# Heat shock 70 kDa protein 4a (hspa4a) in Danio rerio [Q7ZU46]

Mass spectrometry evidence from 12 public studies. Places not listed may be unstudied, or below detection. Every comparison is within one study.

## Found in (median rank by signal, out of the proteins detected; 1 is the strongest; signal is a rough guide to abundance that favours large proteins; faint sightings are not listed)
• sperm: #120 of 4700 (1 study)
• embryo: #210 of 1500 (3 studies, 73 to 390)
• testis: #220 of 1100 (1 study)
• ventricle: #500 of 5000 (1 study)
• atrium: #580 of 5300 (1 study)
• PAC2 cells: #860 of 6400 (1 study)
• liver: #890 of 5200 (1 study)
• larval trunk: #1200 of 5700 (1 study)
• eye: #1100 of 2700 (1 study)
• gastrointestinal tract: #1100 of 1700 (1 study)

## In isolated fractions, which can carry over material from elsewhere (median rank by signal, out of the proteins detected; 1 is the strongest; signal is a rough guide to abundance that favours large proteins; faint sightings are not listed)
• lens, cortex: #480 of 1600 (1 study)

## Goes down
• zebrafish PAC2 embryonic cell line cultured cells | day 14 (stationary phase) vs day 8 (exponential phase) | 1.6× (n=4)
• zebrafish PAC2 embryonic cell line cultured cells | day 28 (late stationary phase) vs day 4 (early exponential phase) | 2.3× (n=3)
• zebrafish PAC2 embryonic cell line cultured cells | day 18 (early stationary phase) vs day 7 (mid-exponential phase) | 2× (n=3)